## rga4 Probable Rho-type GTPase-activating protein 4 in Schizosaccharomyces pombe

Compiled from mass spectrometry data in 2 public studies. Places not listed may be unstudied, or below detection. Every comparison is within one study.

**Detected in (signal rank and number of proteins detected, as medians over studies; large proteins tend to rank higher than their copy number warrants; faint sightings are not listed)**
cultured cells	no. 2000 of 3600 (1 study)

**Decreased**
Schizosaccharomyces pombe whole-cell lysates; phosphate-free medium for 12 h vs before starvation: 1.3-fold
Schizosaccharomyces pombe whole-cell lysates; phosphate-free medium for 24 h vs before starvation: 2.2-fold